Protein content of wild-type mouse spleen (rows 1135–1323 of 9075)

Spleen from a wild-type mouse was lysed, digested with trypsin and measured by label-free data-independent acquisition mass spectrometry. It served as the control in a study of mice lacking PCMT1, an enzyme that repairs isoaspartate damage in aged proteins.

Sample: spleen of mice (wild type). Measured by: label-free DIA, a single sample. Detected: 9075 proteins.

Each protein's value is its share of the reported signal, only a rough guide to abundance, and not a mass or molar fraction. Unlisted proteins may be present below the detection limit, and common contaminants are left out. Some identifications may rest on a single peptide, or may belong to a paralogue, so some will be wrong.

1135. Afg3l2, Mitochondrial inner membrane m-AAA protease component AFG3L2 [Q8JZQ2]: 110 ppm
1136. Erap1, Endoplasmic reticulum aminopeptidase 1 [Q9EQH2]: 110 ppm
1137. Ndufb7, NADH dehydrogenase [ubiquinone] 1 beta subcomplex subunit 7 [Q9CR61]: 110 ppm
1138. Vps4b, Vacuolar protein sorting-associated protein 4B [P46467]: 110 ppm
1139. Nagk, N-acetyl-D-glucosamine kinase [Q9QZ08]: 110 ppm
1140. Nt5c3a, Cytosolic 5'-nucleotidase 3A [Q9D020]: 110 ppm
1141. Snw1, SNW domain-containing protein 1 [Q9CSN1]: 110 ppm
1142. Hm13, Signal peptide peptidase [Q9D8V0]: 110 ppm
1143. Rap1b, Ras-related protein Rap-1b [Q99JI6]: 110 ppm
1144. Slc43a1, Large neutral amino acids transporter small subunit 3 [Q8BSM7]: 110 ppm
1145. Pdcd5, Programmed cell death protein 5 [P56812]: 110 ppm
1146. Myl9, Myosin regulatory light polypeptide 9 [Q9CQ19]: 110 ppm
1147. Ces2e, Pyrethroid hydrolase Ces2e [Q8BK48]: 110 ppm
1148. Atp6v0d1, V-type proton ATPase subunit d 1 [P51863]: 110 ppm
1149. Trappc3, Trafficking protein particle complex subunit 3 [O55013]: 110 ppm
1150. Ppp1cc, Serine/threonine-protein phosphatase PP1-gamma catalytic subunit [P63087]: 110 ppm
1151. Pdlim1, PDZ and LIM domain protein 1 [O70400]: 110 ppm
1152. Ppp6c, Serine/threonine-protein phosphatase 6 catalytic subunit [Q9CQR6]: 110 ppm
1153. Med1, Mediator of RNA polymerase II transcription subunit 1 [Q925J9]: 110 ppm
1154. Cd81, CD81 antigen [P35762]: 110 ppm
1155. Arhgap17, Rho GTPase-activating protein 17 [Q3UIA2]: 110 ppm
1156. Tnfaip8l1, Tumor necrosis factor alpha-induced protein 8-like protein 1 [Q8K288]: 110 ppm
1157. Pin1, Peptidyl-prolyl cis-trans isomerase NIMA-interacting 1 [Q9QUR7]: 100 ppm
1158. Fip1l1, Pre-mRNA 3'-end-processing factor FIP1 [Q9D824]: 100 ppm
1159. Capg, Macrophage-capping protein [P24452]: 100 ppm
1160. Tbca, Tubulin-specific chaperone A [P48428]: 100 ppm
1161. Mars1, Methionine--tRNA ligase, cytoplasmic [Q68FL6]: 100 ppm
1162. Ubtf, Nucleolar transcription factor 1 [P25976]: 100 ppm
1163. Timm13, Mitochondrial import inner membrane translocase subunit Tim13 [P62075]: 100 ppm
1164. Nup210, Nuclear pore membrane glycoprotein 210 [Q9QY81]: 100 ppm
1165. Psmb5, Proteasome subunit beta type-5 [O55234]: 100 ppm
1166. Plrg1, Pleiotropic regulator 1 [Q922V4]: 100 ppm
1167. Rnaseh2b, Ribonuclease H2 subunit B [Q80ZV0]: 100 ppm
1168. Rab43, Ras-related protein Rab-43 [Q8CG50]: 100 ppm
1169. Cd44, CD44 antigen [P15379]: 100 ppm
1170. Arpc5l, Actin-related protein 2/3 complex subunit 5-like protein [Q9D898]: 100 ppm
1171. Kif5c, Kinesin heavy chain isoform 5C [P28738]: 100 ppm
1172. Cdc42bpb, Serine/threonine-protein kinase MRCK beta [Q7TT50]: 100 ppm
1173. Gtpbp1, GTP-binding protein 1 [O08582]: 100 ppm
1174. Coa3, Cytochrome c oxidase assembly factor 3 homolog, mitochondrial [Q9D2R6]: 100 ppm
1175. Spcs3, Signal peptidase complex subunit 3 [Q6ZWQ7]: 100 ppm
1176. Dnajb11, DnaJ homolog subfamily B member 11 [Q99KV1]: 100 ppm
1177. Slc16a10, Monocarboxylate transporter 10 [Q3U9N9]: 100 ppm
1178. Tcerg1, Transcription elongation regulator 1 [Q8CGF7]: 100 ppm
1179. Lypla1, Acyl-protein thioesterase 1 [P97823]: 100 ppm
1180. Mrpl24, Large ribosomal subunit protein uL24m [Q9CQ06]: 100 ppm
1181. Uggt1, UDP-glucose:glycoprotein glucosyltransferase 1 [Q6P5E4]: 100 ppm
1182. Chchd2, Coiled-coil-helix-coiled-coil-helix domain-containing protein 2 [Q9D1L0]: 100 ppm
1183. Ptprc, Receptor-type tyrosine-protein phosphatase C [P06800]: 100 ppm
1184. Poldip3, Polymerase delta-interacting protein 3 [Q8BG81]: 100 ppm
1185. Cd82, CD82 antigen [P40237]: 100 ppm
1186. Mtrex, Exosome RNA helicase MTR4 [Q9CZU3]: 100 ppm
1187. Irf3, Interferon regulatory factor 3 [P70671]: 100 ppm
1188. Pmpcb, Mitochondrial-processing peptidase subunit beta [Q9CXT8]: 100 ppm
1189. Ier3ip1, Immediate early response 3-interacting protein 1 [Q9CR20]: 100 ppm
1190. Dpp8, Dipeptidyl peptidase 8 [Q80YA7]: 100 ppm
1191. Apoc1, Apolipoprotein C-I [P34928]: 100 ppm
1192. Dad1, Dolichyl-diphosphooligosaccharide--protein glycosyltransferase subunit DAD1 [P61804]: 100 ppm
1193. Xpo7, Exportin-7 [Q9EPK7]: 100 ppm
1194. Creg1, Protein CREG1 [O88668]: 100 ppm
1195. Dnajb4, DnaJ homolog subfamily B member 4 [Q9D832]: 100 ppm
1196. Ppp2ca, Serine/threonine-protein phosphatase 2A catalytic subunit alpha isoform [P63330]: 100 ppm
1197. Chmp6, Charged multivesicular body protein 6 [P0C0A3]: 100 ppm
1198. Akr1a1, Aldo-keto reductase family 1 member A1 [Q9JII6]: 100 ppm
1199. Tsn, Translin [Q62348]: 100 ppm
1200. Gimap4, GTPase IMAP family member 4 [Q99JY3]: 100 ppm
1201. Irgm1, Immunity-related GTPase family M protein 1 [Q60766]: 100 ppm
1202. Derl1, Derlin-1 [Q99J56]: 100 ppm
1203. Abcf2, ATP-binding cassette sub-family F member 2 [Q99LE6]: 100 ppm
1204. Bzw2, eIF5-mimic protein 1 [Q91VK1]: 100 ppm
1205. Psmb8, Proteasome subunit beta type-8 [P28063]: 100 ppm
1206. Abcg2, Broad substrate specificity ATP-binding cassette transporter ABCG2 [Q7TMS5]: 100 ppm
1207. Pbdc1, Protein PBDC1 [Q9D0B6]: 100 ppm
1208. Gatc, Glutamyl-tRNA(Gln) amidotransferase subunit C, mitochondrial [Q8CBY0]: 100 ppm
1209. Ndufb5, NADH dehydrogenase [ubiquinone] 1 beta subcomplex subunit 5, mitochondrial [Q9CQH3]: 100 ppm
1210. Sptbn1, Spectrin beta chain, non-erythrocytic 1 [Q62261]: 100 ppm
1211. Ddx42, ATP-dependent RNA helicase DDX42 [Q810A7]: 100 ppm
1212. Efhd2, EF-hand domain-containing protein D2 [Q9D8Y0]: 99 ppm
1213. Mrto4, mRNA turnover protein 4 homolog [Q9D0I8]: 99 ppm
1214. Ppp6r3, Serine/threonine-protein phosphatase 6 regulatory subunit 3 [Q922D4]: 99 ppm
1215. Psmb9, Proteasome subunit beta type-9 [P28076]: 99 ppm
1216. Kpna3, Importin subunit alpha-4 [O35344]: 99 ppm
1217. Atp6v1b2, V-type proton ATPase subunit B, brain isoform [P62814]: 99 ppm
1218. Mylk, Myosin light chain kinase, smooth muscle [Q6PDN3]: 99 ppm
1219. Coro1c, Coronin-1C [Q9WUM4]: 99 ppm
1220. Atad3a, ATPase family AAA domain-containing protein 3A [Q925I1]: 98 ppm
1221. Ehd2, EH domain-containing protein 2 [Q8BH64]: 98 ppm
1222. Vta1, Vacuolar protein sorting-associated protein VTA1 homolog [Q9CR26]: 98 ppm
1223. Tcea1, Transcription elongation factor A protein 1 [P10711]: 98 ppm
1224. Ide, Insulin-degrading enzyme [Q9JHR7]: 98 ppm
1225. Ddx19a, ATP-dependent RNA helicase DDX19A [Q61655]: 98 ppm
1226. Dbi, Acyl-CoA-binding protein [P31786]: 98 ppm
1227. Naa15, N-alpha-acetyltransferase 15, NatA auxiliary subunit [Q80UM3]: 98 ppm
1228. Tapbp, Tapasin [Q9R233]: 98 ppm
1229. Slc7a1, High affinity cationic amino acid transporter 1 [Q09143]: 98 ppm
1230. Cmpk1, UMP-CMP kinase [Q9DBP5]: 98 ppm
1231. Csnk2b, Casein kinase II subunit beta [P67871]: 98 ppm
1232. Isca2, Iron-sulfur cluster assembly 2 homolog, mitochondrial [Q9DCB8]: 98 ppm
1233. Vma21, Vacuolar ATPase assembly integral membrane protein Vma21 [Q78T54]: 98 ppm
1234. Lyn, Tyrosine-protein kinase Lyn [P25911]: 98 ppm
1235. Msh6, DNA mismatch repair protein Msh6 [P54276]: 98 ppm
1236. Nudt5, ADP-sugar pyrophosphatase [Q9JKX6]: 98 ppm
1237. Letmd1, LETM1 domain-containing protein 1 [Q924L1]: 97 ppm
1238. Slc1a5, Neutral amino acid transporter B(0) [P51912]: 97 ppm
1239. Rfc4, Replication factor C subunit 4 [Q99J62]: 97 ppm
1240. Plcg2, 1-phosphatidylinositol 4,5-bisphosphate phosphodiesterase gamma-2 [Q8CIH5]: 97 ppm
1241. Dpysl3, Dihydropyrimidinase-related protein 3 [Q62188]: 97 ppm
1242. Lsp1, Lymphocyte-specific protein 1 [P19973]: 97 ppm
1243. Man1a2, Mannosyl-oligosaccharide 1,2-alpha-mannosidase IB [P39098]: 97 ppm
1244. Timm44, Mitochondrial import inner membrane translocase subunit TIM44 [O35857]: 96 ppm
1245. Ttc27, Tetratricopeptide repeat protein 27 [Q8CD92]: 96 ppm
1246. Ik, Protein Red [Q9Z1M8]: 96 ppm
1247. Htra2, Serine protease HTRA2, mitochondrial [Q9JIY5]: 96 ppm
1248. Tpm2, Tropomyosin beta chain [P58774]: 96 ppm
1249. Cast, Calpastatin [P51125]: 96 ppm
1250. Abhd11, sn-1-specific diacylglycerol lipase ABHD11 [Q8K4F5]: 96 ppm
1251. Lsm4, U6 snRNA-associated Sm-like protein LSm4 [Q9QXA5]: 96 ppm
1252. Mycbp, c-Myc-binding protein [Q9EQS3]: 96 ppm
1253. Gars1, Glycine--tRNA ligase [Q9CZD3]: 96 ppm
1254. Gda, Guanine deaminase [Q9R111]: 96 ppm
1255. Acat2, Acetyl-CoA acetyltransferase, cytosolic [Q8CAY6]: 96 ppm
1256. Prps1, Ribose-phosphate pyrophosphokinase 1 [Q9D7G0]: 96 ppm
1257. Spr, Sepiapterin reductase [Q64105]: 95 ppm
1258. Cpsf2, Cleavage and polyadenylation specificity factor subunit 2 [O35218]: 95 ppm
1259. Nudt9, ADP-ribose pyrophosphatase, mitochondrial [Q8BVU5]: 95 ppm
1260. Eif2s3x, Eukaryotic translation initiation factor 2 subunit 3, X-linked [Q9Z0N1]: 95 ppm
1261. Ndufb6, NADH dehydrogenase [ubiquinone] 1 beta subcomplex subunit 6 [Q3UIU2]: 95 ppm
1262. Usp9x, Ubiquitin carboxyl-terminal hydrolase 9X [P70398]: 95 ppm
1263. Gatm, Glycine amidinotransferase, mitochondrial [Q9D964]: 95 ppm
1264. Rad21, Double-strand-break repair protein rad21 homolog [Q61550]: 95 ppm
1265. Gtf2a1, Transcription initiation factor IIA subunit 1 [Q99PM3]: 95 ppm
1266. Cope, Coatomer subunit epsilon [O89079]: 95 ppm
1267. Cks2, Cyclin-dependent kinases regulatory subunit 2 [P56390]: 95 ppm
1268. Ppif, Peptidyl-prolyl cis-trans isomerase F, mitochondrial [Q99KR7]: 95 ppm
1269. Atp6v1a, V-type proton ATPase catalytic subunit A [P50516]: 94 ppm
1270. Endod1, Endonuclease domain-containing 1 protein [Q8C522]: 94 ppm
1271. Cenpc, Centromere protein C [P49452]: 94 ppm
1272. P2rx1, P2X purinoceptor 1 [P51576]: 94 ppm
1273. Cops6, COP9 signalosome complex subunit 6 [O88545]: 94 ppm
1274. Mapk1ip1l, MAPK-interacting and spindle-stabilizing protein-like [Q8BH93]: 94 ppm
1275. Slc25a12, Electrogenic aspartate/glutamate antiporter SLC25A12, mitochondrial [Q8BH59]: 94 ppm
1276. Myef2, Myelin expression factor 2 [Q8C854]: 94 ppm
1277. Rbm14, RNA-binding protein 14 [Q8C2Q3]: 94 ppm
1278. Ciapin1, Anamorsin [Q8WTY4]: 94 ppm
1279. Tomm20, Mitochondrial import receptor subunit TOM20 homolog [Q9DCC8]: 94 ppm
1280. Cherp, Calcium homeostasis endoplasmic reticulum protein [Q8CGZ0]: 94 ppm
1281. Gclc, Glutamate--cysteine ligase catalytic subunit [P97494]: 94 ppm
1282. Mtdh, Protein LYRIC [Q80WJ7]: 94 ppm
1283. Fn3krp, Ketosamine-3-kinase [Q8K274]: 94 ppm
1284. S100a4, Protein S100-A4 [P07091]: 94 ppm
1285. ENV1, MLV-related proviral Env polyprotein [P10404]: 94 ppm
1286. Rnaseh2a, Ribonuclease H2 subunit A [Q9CWY8]: 94 ppm
1287. Mad2l1, Mitotic spindle assembly checkpoint protein MAD2A [Q9Z1B5]: 93 ppm
1288. Ctnnbl1, Beta-catenin-like protein 1 [Q9CWL8]: 93 ppm
1289. Vamp8, Vesicle-associated membrane protein 8 [O70404]: 93 ppm
1290. Paip1, Polyadenylate-binding protein-interacting protein 1 [Q8VE62]: 93 ppm
1291. Pycr3, Pyrroline-5-carboxylate reductase 3 [Q9DCC4]: 93 ppm
1292. Suclg2, Succinate--CoA ligase [GDP-forming] subunit beta, mitochondrial [Q9Z2I8]: 93 ppm
1293. S100a10, Protein S100-A10 [P08207]: 93 ppm
1294. Stt3b, Dolichyl-diphosphooligosaccharide--protein glycosyltransferase subunit STT3B [Q3TDQ1]: 93 ppm
1295. Get3, ATPase GET3 [O54984]: 93 ppm
1296. Letm1, Mitochondrial proton/calcium exchanger protein [Q9Z2I0]: 93 ppm
1297. Itgb2, Integrin beta-2 [P11835]: 92 ppm
1298. Stoml2, Stomatin-like protein 2, mitochondrial [Q99JB2]: 92 ppm
1299. Glg1, Golgi apparatus protein 1 [Q61543]: 92 ppm
1300. Cstf2, Cleavage stimulation factor subunit 2 [Q8BIQ5]: 92 ppm
1301. Tbl1xr1, F-box-like/WD repeat-containing protein TBL1XR1 [Q8BHJ5]: 92 ppm
1302. Hk1, Hexokinase-1 [P17710]: 92 ppm
1303. Tubg1, Tubulin gamma-1 chain [P83887]: 92 ppm
1304. Ndufs1, NADH-ubiquinone oxidoreductase 75 kDa subunit, mitochondrial [Q91VD9]: 92 ppm
1305. Sbds, Ribosome maturation protein SBDS [P70122]: 92 ppm
1306. Smarcd2, SWI/SNF-related matrix-associated actin-dependent regulator of chromatin subfamily D member 2 [Q99JR8]: 92 ppm
1307. Apoa4, Apolipoprotein A-IV [P06728]: 92 ppm
1308. Cttn, Src substrate cortactin [Q60598]: 92 ppm
1309. Sephs1, Selenide, water dikinase 1 [Q8BH69]: 92 ppm
1310. Golga3, Golgin subfamily A member 3 [P55937]: 92 ppm
1311. RTRAF, RNA transcription, translation and transport factor protein [Q9CQE8]: 92 ppm
1312. Snrpf, Small nuclear ribonucleoprotein F [P62307]: 91 ppm
1313. Nab1, NGFI-A-binding protein 1 [Q61122]: 91 ppm
1314. Lrp10, Low-density lipoprotein receptor-related protein 10 [Q7TQH7]: 91 ppm
1315. Txnrd1, Thioredoxin reductase 1, cytoplasmic [Q9JMH6]: 91 ppm
1316. Map2k3, Dual specificity mitogen-activated protein kinase kinase 3 [O09110]: 91 ppm
1317. Idi1, Isopentenyl-diphosphate Delta-isomerase 1 [P58044]: 91 ppm
1318. Hsd17b10, 3-hydroxyacyl-CoA dehydrogenase type-2 [O08756]: 91 ppm
1319. Il16, Pro-interleukin-16 [O54824]: 91 ppm
1320. Gatd3, Glutamine amidotransferase-like class 1 domain-containing protein 3, mitochondrial [Q9D172]: 91 ppm
1321. Efhd1, EF-hand domain-containing protein D1 [Q9D4J1]: 91 ppm
1322. Snu13, NHP2-like protein 1 [Q9D0T1]: 91 ppm
1323. Gspt1, Eukaryotic peptide chain release factor GTP-binding subunit ERF3A [Q8R050]: 91 ppm